# RAB5IF – GEL complex subunit OPTI in Homo sapiens

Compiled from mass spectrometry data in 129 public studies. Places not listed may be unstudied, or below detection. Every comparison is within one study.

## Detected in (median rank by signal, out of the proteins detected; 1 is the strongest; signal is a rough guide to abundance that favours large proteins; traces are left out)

- lung tumor  no. 1600 of 6800 (2 studies, 710 to 2500)
- NCI-H292 cells  no. 1600 of 6000 (1 study)
- BE(2)-C cells  no. 1900 of 7400 (1 study)
- Calu-3 cells  no. 1900 of 7400 (1 study)
- Huh7 cells (Homo sapiens with MERS coronavirus)  no. 1900 of 6900 (1 study)
- PSN1 cells  no. 2200 of 8900 (1 study)
- SW620 cells  no. 2100 of 7900 (1 study)
- Calu-3 cells (Homo sapiens with Severe acute respiratory syndrome coronavirus 2)  no. 2200 of 7400 (1 study)
- HepG2 cells  no. 2200 of 7700 (6 studies, 720 to 6100)
- cultured breast cell line  no. 2100 of 6900 (1 study)
- H441 cells  no. 2300 of 7600 (1 study)
- Caco-2 cells  no. 2300 of 7400 (1 study)
- Caco-2 cells (Homo sapiens with Severe acute respiratory syndrome coronavirus 2)  no. 2300 of 7400 (1 study)
- microglia  no. 2300 of 7200 (1 study)
- LX-2 cells  no. 2300 of 7300 (2 studies, 1500 to 3200)
- H1944 cells  no. 1500 of 2700 (1 study)
- HT-29 cells  no. 2900 of 9100 (3 studies, 780 to 5300)
- MIA PaCa-2 cells  no. 2800 of 7700 (2 studies, 1800 to 3800)
- A673 cells  no. 2600 of 6300 (1 study)
- neural stem cells  no. 3000 of 8400 (2 studies, 2100 to 3900)
- colorectal tumor  no. 3300 of 10000 (1 study)
- hepatocytes  no. 2300 of 4800 (2 studies, 2300 to 2400)
- HUVEC  no. 2900 of 7700 (2 studies, 2700 to 3100)
- CD4+ T cells  no. 2900 of 7700 (2 studies, 1900 to 4000)
- SW480 cells  no. 3100 of 8500 (2 studies, 1800 to 4500)
- LS174T cells  no. 2700 of 6000 (1 study)
- low-grade serous ovarian carcinoma cell lines  no. 2600 of 5500 (1 study)
- U937 cells  no. 2700 of 5800 (2 studies, 2000 to 3400)
- RCC4 cells  no. 3000 of 6300 (1 study)
- SW1463 cells  no. 3500 of 8600 (1 study)
- MM.1S cells  no. 2800 of 5300 (2 studies, 2300 to 3300)
- A431 cells  no. 3400 of 7900 (3 studies, 2600 to 4300)
- hepatocyte spheroids  no. 2300 of 3700 (1 study)
- A549 cells (Homo sapiens with Influenza A virus)  no. 3600 of 8600 (1 study)
- monocyte-derived macrophages  no. 3300 of 6200 (2 studies, 2500 to 4000)
- iPSC-derived cardiomyocytes  no. 4400 of 11000 (1 study)
- mesenchymal stem cells  no. 3300 of 6300 (1 study)
- HMC3 cells  no. 3800 of 8100 (2 studies, 2600 to 4900)
- NCI-H929 cells  no. 3900 of 8500 (1 study)
- mammary xenograft tumor (Homo sapiens with Mus musculus)  no. 3800 of 8100 (1 study)
- iPSC-derived endothelial cells  no. 3500 of 6700 (1 study)
- MEL202 R625G-DEG cells  no. 3800 of 7900 (1 study)
- LM2 cells  no. 3700 of 7400 (1 study)
- keratinocytes  no. 3000 of 4900 (1 study)
- HaCaT cells (Homo sapiens with Human alphaherpesvirus 1)  no. 3500 of 6600 (1 study)
- OPM-2 cells  no. 3900 of 8100 (1 study)
- MDA-MB-231 cells  no. 3700 of 6900 (4 studies, 1300 to 5200)
- HCT116 cells  no. 3800 of 7000 (2 studies, 3200 to 4300)
- ERα-CALUX cells  no. 3100 of 4700 (1 study)
- SK-N-BE(2) cells  no. 3900 of 7600 (1 study)
- HEK293T cells  no. 3700 of 6800 (4 studies, 1900 to 4800)
- A549 cells  no. 4200 of 8400 (4 studies, 3000 to 5600)
- AC16 cells  no. 3700 of 6500 (2 studies, 2900 to 4400)
- MCF7 and T47D cells  no. 4000 of 7400 (1 study)
- embryonic stem cells  no. 4200 of 8400 (2 studies, 3300 to 5100)
- stem cell-derived cerebral organoids  no. 3400 of 5600 (1 study)
- Huh7 cells (Homo sapiens with SARS coronavirus)  no. 3700 of 6500 (1 study)
- HT-1080 cells  no. 3900 of 6900 (2 studies, 2400 to 5400)
- fibroblasts (Homo sapiens with human cytomegalovirus)  no. 3900 of 6600 (1 study)
- cultured cancer cells  no. 4300 of 8300 (1 study)
- induced pluripotent stem cells  no. 4200 of 7600 (2 studies, 3800 to 4500)
- A549-ACE2 cells (Homo sapiens with Severe acute respiratory syndrome-related coronavirus)  no. 3600 of 5700 (1 study)
- MV4-11 cells  no. 4100 of 7400 (3 studies, 2000 to 5800)
- MDA-MB-468 cells  no. 4000 of 6700 (1 study)
- HMy2.C1R cells  no. 4300 of 7700 (1 study)
- gastric cancer cell lines  no. 4400 of 7500 (1 study)
- A549-ACE2 cells  no. 3800 of 5700 (1 study)
- MCF-7 cells  no. 4500 of 7800 (5 studies, 3600 to 5300)
- A549-ACE2 cells (Homo sapiens with Severe acute respiratory syndrome coronavirus 2)  no. 3900 of 5700 (1 study)
- HFFF-TERT fibroblasts (Homo sapiens with Human betaherpesvirus 5)  no. 4600 of 7800 (1 study)
- Jurkat cells  no. 4700 of 8300 (2 studies, 3900 to 5600)
- SNU-C5 cells  no. 4700 of 8000 (1 study)
- THP-1 macrophages (Homo sapiens with Vaccinia virus)  no. 4500 of 7200 (1 study)
- SNU-C5 cells (Homo sapiens with Escherichia coli)  no. 5100 of 9100 (1 study)
- K029A cells  no. 4400 of 6600 (1 study)
- PANC-1 cells  no. 4700 of 7600 (2 studies, 4500 to 4900)
- HaCaT cells  no. 4900 of 8100 (2 studies, 3600 to 6200)
- THP-1 macrophages  no. 4600 of 7100 (1 study)
- BLM cells  no. 4900 of 7700 (1 study)
- QBI-293 cells  no. 4700 of 7000 (1 study)
- A-498 cells  no. 4800 of 7400 (1 study)
- lymphoma cell lines  no. 5300 of 9100 (1 study)
- SUM159PT cells  no. 4800 of 7200 (1 study)
- LP-1 cells  no. 5100 of 8100 (1 study)
- osteosarcoma cells  no. 4800 of 7100 (1 study)
- NCI-H2030 cells  no. 5100 of 7900 (1 study)
- SK-MEL-2 cells  no. 5100 of 8000 (1 study)
- bone marrow mesenchymal stem cells  no. 4800 of 7100 (1 study)
- MCF10A cells  no. 4900 of 7400 (3 studies, 4500 to 6000)
- 22Rv1 cells  no. 5000 of 7300 (1 study)
- JJN-3 cells  no. 5400 of 8400 (1 study)
- IMR-90 cells  no. 5400 of 8500 (1 study)
- HFFF-TERT fibroblasts (Homo sapiens with Vaccinia virus)  no. 5000 of 7200 (1 study)
- WM239A cells  no. 5000 of 7200 (1 study)
- OCI-Ly1 cells  no. 5300 of 7900 (1 study)
- SK-MEL-147 cells  no. 5400 of 8000 (1 study)
- HEK293 Flp-In cells  no. 5600 of 8400 (1 study)
- K562 cells  no. 5400 of 7700 (1 study)
- kidney tubular epithelial cells  no. 5900 of 9200 (1 study)
- SH-SY5Y cells  no. 6000 of 9400 (4 studies, 2400 to 6700)

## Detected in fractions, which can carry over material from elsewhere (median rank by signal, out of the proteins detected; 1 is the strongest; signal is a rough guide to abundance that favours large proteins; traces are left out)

- HEK293T cells, REEP5-positive ER membrane vesicles  no. 340 of 3700 (1 study)
- P493-6 cells, membranes  no. 560 of 2700 (1 study)

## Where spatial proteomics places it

- endoplasmic reticulum  U2OS cells, THP-1 cells, CFBE41o- cells

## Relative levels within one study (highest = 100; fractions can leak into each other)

- liver cancer cell lines 100, upper aerodigestive tract cancer cell lines 83, central nervous system cancer cell lines 80, biliary tract cancer cell lines 80, down to haematopoietic and lymphoid cancer cell lines 28
- BT-20 cells 100, HCC1419 cells 74, HCC1143 cells 57, HCC38 cells 56, down to T47D cells 39
- fractions of HEK293T cells: REEP5-positive ER membrane vesicles 100, microsomes 10, whole 3
- fractions of MDA-MB-231 cells: large extracellular vesicles 100, motile vesicles 100, blebbisomes 95, small extracellular vesicles 2

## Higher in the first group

- 3D culture vs 2D adherent culture, control shGFP cells [human A673 Ewing sarcoma cells]: 1.3x (n=3)
- EBV infection (4 days) vs uninfected [primary B cells isolated from human peripheral blood and cultured]: 2.1x (n=3)
- EBV infection (7 days) vs uninfected [primary B cells isolated from human peripheral blood and cultured]: 2.3x (n=3)
- EBV infection (14 days) vs uninfected [primary B cells isolated from human peripheral blood and cultured]: 2x (n=3)
- EBV infection (28 days) vs uninfected [primary B cells isolated from human peripheral blood and cultured]: 2.5x (n=3)
- ancestral SARS-CoV-2 (3 days) vs not infected [human Calu-3 lung adenocarcinoma cells]: 1.5x (n=3)
- alpha variant SARS-CoV-2 (7 days) vs not infected [human Calu-3 lung adenocarcinoma cells]: 1.5x (n=3)
- PRMT6 knockout vs none, both in JMJD5 knockout cells [human HepG2 cells]: 1.5x (n=3)
- Inflachromene (5 days) vs untreated [proliferative early-passage human IMR90 lung fibroblasts]: 2.6x (n=3)
- hydrogen peroxide (2 h, lysed 24 h later) vs untreated [proliferative early-passage human IMR90 lung fibroblasts]: 1.9x (n=3)
- day 4 of differentiation vs day 0 iPSCs [human Ff-I01 iPSCs differentiated into hepatocyte-like cells in 2D culture]: 2x (n=2)
- day 7 of differentiation vs day 0 iPSCs [human Ff-I01 iPSCs differentiated into hepatocyte-like cells in 2D culture]: 2.6x (n=3)
- day 9 of differentiation vs day 0 iPSCs [human Ff-I01 iPSCs differentiated into hepatocyte-like cells in 2D culture]: 2x (n=3)
- day 11 of differentiation vs day 0 iPSCs [human Ff-I01 iPSCs differentiated into hepatocyte-like cells in 2D culture]: 2x (n=3); this study has 3 more such comparisons
- apical-out suspension culture vs Matrigel culture, both in differentiation medium for 6 days [human jejunal enteroids derived from adult stem cells]: quantified only in Apical-out enteroids (n=4)
- M1 polarization (LPS + IFN-gamma) vs M2 polarization (IL-4 + IL-13) [in vitro polarized macrophages derived from blood monocytes of healthy donors]: 3.3x (n=3)
- BCL2 inhibitor (72 h) vs DMSO [human high-grade serous ovarian cancer cells]: 6.6x (n=3)
- MEK inhibitor (72 h) vs DMSO [human high-grade serous ovarian cancer cells]: 4.7x (n=3)
- differentiation for 10 days vs undifferentiated, wild type [human SH-SY5Y neuroblastoma cells]: 2.2x (n=3)
- CDS2 knockout vs control sgRNA [human SK-MEL-2 melanoma cells]: 1.6x (n=4)
- TBXT-inhibiting DARPin D4 vs control DARPin E3_5, both with non-targeting sgRNA [human UM-Chor1 chordoma cells expressing Cas9]: 2.7x (n=3)

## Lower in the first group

- Torin vs DMSO [cultured human cells (FamC set)]: 1.4x (n=4)
- 10 mM FAC with copper vs 10 mM FAC alone [human Huh7 hepatoma cells]: 1.7x (n=4)
- 10 µM TBBPA vs DMSO (4 days) [in vitro differentiated human SGBS adipocytes]: 1.6x (n=4)
- 10 µM TBBPS vs DMSO (4 days) [in vitro differentiated human SGBS adipocytes]: 1.9x (n=4)

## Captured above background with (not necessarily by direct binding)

- TXNDC15-GFP pull-down vs control IP [GFP pull-downs from human cultured epithelial cells]: quantified only in TXNDC15-GFP IP (n=2)
- wild-type envelope pull-down vs control pull-down [anti-FLAG pull-downs from human HaCaT keratinocytes expressing FLAG-tagged dengue virus envelope protein]: quantified only in HaCaT WT E (n=3)
- E273T envelope pull-down vs control pull-down [anti-FLAG pull-downs from human HaCaT keratinocytes expressing FLAG-tagged dengue virus envelope protein]: quantified only in HaCaT E273T (n=3)
- ER-tag anti-HA IP vs control-tag IP [human HEK293T cells expressing EMC3-mScarlet epitope-tag constructs]: quantified only in ER IP (n=3)
- wild-type envelope pull-down vs control pull-down [anti-FLAG pull-downs from human Huh7 cells expressing FLAG-tagged dengue virus envelope protein]: quantified only in Huh7 WT E (n=3)
- E273T envelope pull-down vs control pull-down [anti-FLAG pull-downs from human Huh7 cells expressing FLAG-tagged dengue virus envelope protein]: quantified only in Huh7 E273T (n=3)

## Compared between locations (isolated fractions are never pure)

- membrane/organelle fraction vs cytosol, resting cells [Homo sapiens CD4+ T cells]: 4.1x higher (n=3)
- microsomes vs cell lysate [human HEK293T cells expressing cleavable epitope-tagged REEP5]: 2.5x higher (n=3)
- MoVes vs small EVs [extracellular vesicles from human MDA-MB-231 breast cancer cells]: 47x higher (n=3)